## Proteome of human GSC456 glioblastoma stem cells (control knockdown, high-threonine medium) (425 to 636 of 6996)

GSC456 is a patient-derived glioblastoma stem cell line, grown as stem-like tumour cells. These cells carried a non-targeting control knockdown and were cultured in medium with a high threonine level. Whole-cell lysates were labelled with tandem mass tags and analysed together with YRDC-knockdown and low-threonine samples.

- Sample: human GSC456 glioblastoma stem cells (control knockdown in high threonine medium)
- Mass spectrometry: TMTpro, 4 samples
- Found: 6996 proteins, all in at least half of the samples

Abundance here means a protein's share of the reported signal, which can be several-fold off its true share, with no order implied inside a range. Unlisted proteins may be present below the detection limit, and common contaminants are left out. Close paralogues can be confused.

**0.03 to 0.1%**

| gene name | protein |
| --- | --- |
| ABCF2 | ATP-binding cassette sub-family F member 2 |
| ACAT1 | Acetyl-CoA acetyltransferase, mitochondrial |
| ACIN1 | Apoptotic chromatin condensation inducer in the nucleus |
| ACO1 | Cytoplasmic aconitate hydratase |
| ACTR3 | Actin-related protein 3 |
| ADAR | Double-stranded RNA-specific adenosine deaminase |
| AFDN | Afadin |
| AIMP1 | Aminoacyl tRNA synthase complex-interacting multifunctional protein 1 |
| AKAP12 | A-kinase anchor protein 12 |
| ALDH7A1 | Alpha-aminoadipic semialdehyde dehydrogenase |
| AP2A1 | AP-2 complex subunit alpha-1 |
| AP2B1 | AP-2 complex subunit beta |
| AP2M1 | AP-2 complex subunit mu |
| AP3D1 | AP-3 complex subunit delta-1 |
| APEX1 | DNA repair nuclease/redox regulator APEX1 |
| ARCN1 | Coatomer subunit delta |
| ARPC1A | Actin-related protein 2/3 complex subunit 1A |
| ASCC3 | Activating signal cointegrator 1 complex subunit 3 |
| ASNS | Asparagine synthetase [glutamine-hydrolyzing] |
| ATAD3A | ATPase family AAA domain-containing protein 3A |
| ATP13A1 | Endoplasmic reticulum transmembrane helix translocase |
| ATP2B1 | Plasma membrane calcium-transporting ATPase 1 |
| ATP5PD | ATP synthase peripheral stalk subunit d, mitochondrial |
| ATP6V1A | V-type proton ATPase catalytic subunit A |
| ATXN10 | Ataxin-10 |
| BTF3 | Transcription factor BTF3 |
| CALU | Calumenin |
| CAPZB | Capping protein (Actin filament) muscle Z-line, beta, isoform CRA_d |
| CAT | Catalase |
| CDC42BPB | Serine/threonine-protein kinase MRCK beta |
| CLASP1 | CLIP-associating protein 1 |
| CLIC1 | Chloride intracellular channel protein 1 |
| CLIP2 | CAP-Gly domain-containing linker protein 2 |
| COLGALT1 | Procollagen galactosyltransferase 1 |
| CORO7-PAM16 | Coronin |
| CPNE3 | Copine-3 |
| CPT2 | Carnitine O-palmitoyltransferase 2, mitochondrial |
| CRKL | Crk-like protein |
| CS | Citrate synthase, mitochondrial |
| CTNND1 | Catenin delta-1 |
| CTTN | Src substrate cortactin |
| CUL3 | Cullin-3 |
| CYFIP1 | Cytoplasmic FMR1-interacting protein 1 |
| DCTN2 | Dynactin subunit 2 |
| DDX21 | Nucleolar RNA helicase 2 |
| DDX23 | Probable ATP-dependent RNA helicase DDX23 |
| DDX39A | ATP-dependent RNA helicase DDX39A |
| DDX42 | ATP-dependent RNA helicase DDX42 |
| DECR1 | 2,4-dienoyl-CoA reductase [(3E)-enoyl-CoA-producing], mitochondrial |
| DEK | Protein DEK |
| DIP2B | Disco-interacting protein 2 homolog B |
| DLD | Dihydrolipoyl dehydrogenase, mitochondrial |
| DNAJA1 | DnaJ homolog subfamily A member 1 |
| DNAJC2 | DnaJ homolog subfamily C member 2 |
| DNM2 | Dynamin-2 |
| DPYSL3 | Dihydropyrimidinase-related protein 3 |
| DTYMK | Thymidylate kinase |
| ECHS1 | Enoyl-CoA hydratase, mitochondrial |
| EDC4 | Enhancer of mRNA-decapping protein 4 |
| EDF1 | Endothelial differentiation-related factor 1 |
| EIF1AX | Eukaryotic translation initiation factor 1A, X-chromosomal |
| EIF2A | Eukaryotic translation initiation factor 2A |
| EIF2S2 | Eukaryotic translation initiation factor 2 subunit 2 |
| EIF2S3 | Eukaryotic translation initiation factor 2 subunit 3 |
| EIF3G | Eukaryotic translation initiation factor 3 subunit G |
| EIF3I | Eukaryotic translation initiation factor 3 subunit I |
| EIF4H | Eukaryotic translation initiation factor 4H |
| EIF5A | Eukaryotic translation initiation factor 5A-1 |
| EMD | Emerin |
| ENAH | Protein enabled homolog |
| ETFA | Electron transfer flavoprotein subunit alpha, mitochondrial |
| EZR | Ezrin |
| FAM120A | Constitutive coactivator of PPAR-gamma-like protein 1 |
| FDFT1 | Squalene synthase |
| FXR1 | RNA-binding protein FXR1 |
| GFM1 | Elongation factor G, mitochondrial |
| GLDC | Glycine dehydrogenase (decarboxylating), mitochondrial |
| GLOD4 | Glyoxalase domain-containing protein 4 |
| GOLGA3 | Golgin subfamily A member 3 |
| GSR | Glutathione reductase, mitochondrial |
| H1-10 | Histone H1.10 |
| HADHB | Trifunctional enzyme subunit beta, mitochondrial |
| HNRNPA3 | Heterogeneous nuclear ribonucleoprotein A3 |
| HNRNPD | Heterogeneous nuclear ribonucleoprotein D0 |
| HNRNPF | Heterogeneous nuclear ribonucleoprotein F |
| HNRNPUL2 | Heterogeneous nuclear ribonucleoprotein U-like protein 2 |
| HSPA4L | Heat shock 70 kDa protein 4L |
| HTT | Huntingtin |
| IDH1 | Isocitrate dehydrogenase [NADP] cytoplasmic |
| IPO7 | Importin-7 |
| IRF2BPL | Probable E3 ubiquitin-protein ligase IRF2BPL |
| KDM3B | Lysine-specific demethylase 3B |
| KIF21A | Kinesin-like protein KIF21A |
| LAMC1 | Laminin subunit gamma-1 |
| LBR | Delta(14)-sterol reductase LBR |
| LETM1 | Mitochondrial proton/calcium exchanger protein |
| LMAN1 | Protein ERGIC-53 |
| LSS | Lanosterol synthase |
| LTA4H | Leukotriene A-4 hydrolase |
| LUC7L3 | Luc7-like protein 3 |
| MAPRE1 | Microtubule-associated protein RP/EB family member 1 |
| MCCC2 | Methylcrotonoyl-CoA carboxylase beta chain, mitochondrial |
| MDN1 | Midasin |
| MSH6 | DNA mismatch repair protein Msh6 |
| MYO5A | Unconventional myosin-Va |
| NCAM1 | Neural cell adhesion molecule 1 |
| NOMO3 | Nodal modulator 3 |
| NUP210 | Nuclear pore membrane glycoprotein 210 |
| NUP214 | Nuclear pore complex protein Nup214 |
| NUP98 | Nuclear pore complex protein Nup98-Nup96 |
| OGA | Protein O-GlcNAcase |
| OGDH | 2-oxoglutarate dehydrogenase complex component E1 |
| OLA1 | Obg-like ATPase 1 |
| P4HA1 | Prolyl 4-hydroxylase subunit alpha-1 |
| PAFAH1B1 | Platelet-activating factor acetylhydrolase IB subunit beta |
| PAK2 | Serine/threonine-protein kinase PAK 2 |
| PARK7 | Parkinson disease protein 7 |
| PDHA1 | Pyruvate dehydrogenase E1 component subunit alpha, somatic form, mitochondrial |
| PFKP | ATP-dependent 6-phosphofructokinase, platelet type |
| PFN1 | Profilin-1 |
| PGAM1 | Phosphoglycerate mutase 1 |
| PLAA | Phospholipase A-2-activating protein |
| PLOD3 | Multifunctional procollagen lysine hydroxylase and glycosyltransferase LH3 |
| PNPT1 | Polyribonucleotide nucleotidyltransferase 1, mitochondrial |
| PPIB | Peptidyl-prolyl cis-trans isomerase B |
| PPM1G | Protein phosphatase 1G |
| PPP1R12A | Protein phosphatase 1 regulatory subunit 12A |
| PRKCSH | Glucosidase 2 subunit beta |
| PRMT1 | Protein arginine N-methyltransferase 1 |
| PRPF40A | Pre-mRNA-processing factor 40 homolog A |
| PSAT1 | Phosphoserine aminotransferase |
| PSMA1 | Proteasome subunit alpha type-1 |
| PSMA3 | Proteasome subunit alpha type-3 |
| PSMC1 | 26S proteasome regulatory subunit 4 |
| PSMC6 | 26S proteasome regulatory subunit 10B |
| PSMD6 | 26S proteasome non-ATPase regulatory subunit 6 |
| PSMD8 | 26S proteasome non-ATPase regulatory subunit 8 |
| PTK2 | Focal adhesion kinase 1 |
| PTPN23 | Tyrosine-protein phosphatase non-receptor type 23 |
| PUS7 | Pseudouridylate synthase 7 homolog |
| QARS1 | Glutamine--tRNA ligase |
| RAB11B | Ras-related protein Rab-11B |
| RAB1A | Ras-related protein Rab-1A |
| RABGAP1 | Rab GTPase-activating protein 1 |
| RAD23B | UV excision repair protein RAD23 homolog B |
| RALY | RNA-binding protein Raly |
| RBM12 | RNA-binding protein 12 |
| RECQL | ATP-dependent DNA helicase Q1 |
| RNF40 | E3 ubiquitin-protein ligase BRE1B |
| RPL23 | Large ribosomal subunit protein uL14 |
| RPL23A | Large ribosomal subunit protein uL23 |
| RPL34 | Large ribosomal subunit protein eL34 |
| RPLP0 | Large ribosomal subunit protein uL10 |
| RPS15A | Small ribosomal subunit protein uS8 |
| RPS18 | Small ribosomal subunit protein uS13 |
| RPS21 | Small ribosomal subunit protein eS21 |
| RPS9 | 40S ribosomal protein S9 |
| RPSA | Small ribosomal subunit protein uS2 |
| RSL1D1 | Ribosomal L1 domain-containing protein 1 |
| RTCB | RNA-splicing ligase RtcB homolog |
| RTN1 | Reticulon-1 |
| RUVBL1 | RuvB-like 1 |
| SART1 | U4/U6.U5 tri-snRNP-associated protein 1 |
| SBDS | Ribosome maturation protein SBDS |
| SCRIB | Protein scribble homolog |
| SEC16A | Protein transport protein sec16 |
| SEC23IP | SEC23-interacting protein |
| SEC31A | Protein transport protein Sec31A |
| SEPTIN11 | Septin-11 |
| SEPTIN2 | Septin-2 |
| SFPQ | Splicing factor, proline- and glutamine-rich |
| SH3GL1 | Endophilin-A2 |
| SH3KBP1 | SH3 domain-containing kinase-binding protein 1 |
| SHTN1 | Shootin-1 |
| SMARCC1 | SWI/SNF complex subunit SMARCC1 |
| SMARCC2 | SWI/SNF complex subunit SMARCC2 |
| SNRNP70 | U1 small nuclear ribonucleoprotein 70 kDa |
| SNW1 | SNW domain-containing protein 1 |
| SON | Protein SON |
| SORD | Sorbitol dehydrogenase |
| SPTBN2 | Spectrin beta chain, non-erythrocytic 2 |
| SRP72 | Signal recognition particle subunit SRP72 |
| ST13 | Hsc70-interacting protein |
| STAT3 | Signal transducer and activator of transcription 3 |
| STRAP | Serine-threonine kinase receptor-associated protein |
| SUPT16H | FACT complex subunit SPT16 |
| SUPT6H | Transcription elongation factor SPT6 |
| SYNM | Synemin |
| TBCA | Tubulin-specific chaperone A |
| TBCB | Tubulin-folding cofactor B |
| TCEA1 | Transcription elongation factor A protein 1 |
| TFRC | Transferrin receptor protein 1 |
| THOP1 | Thimet oligopeptidase |
| TJP1 | Tight junction protein 1 (Zona occludens 1), isoform CRA_a |
| TMPO | Lamina-associated polypeptide 2, isoform alpha |
| TMX1 | Thioredoxin-related transmembrane protein 1 |
| TRMT10C | tRNA methyltransferase 10 homolog C |
| TXNDC5 | Thioredoxin domain-containing protein 5 |
| UBA2 | SUMO-activating enzyme subunit 2 |
| UBA6 | Ubiquitin-like modifier-activating enzyme 6 |
| UBE2O | (E3-independent) E2 ubiquitin-conjugating enzyme |
| UMPS | Uridine 5'-monophosphate synthase |
| USO1 | General vesicular transport factor p115 |
| USP11 | Ubiquitin carboxyl-terminal hydrolase 11 |
| VAPB | Vesicle-associated membrane protein-associated protein B/C |
| VDAC1 | Non-selective voltage-gated ion channel VDAC1 |
| VDAC2 | Non-selective voltage-gated ion channel VDAC2 |
| VWA8 | von Willebrand factor A domain-containing protein 8 |
| WARS1 | Tryptophan--tRNA ligase, cytoplasmic |
| WDHD1 | WD repeat and HMG-box DNA-binding protein 1 |
| WNK1 | Serine/threonine-protein kinase WNK1 |
| ZC3H15 | Zinc finger CCCH domain-containing protein 15 |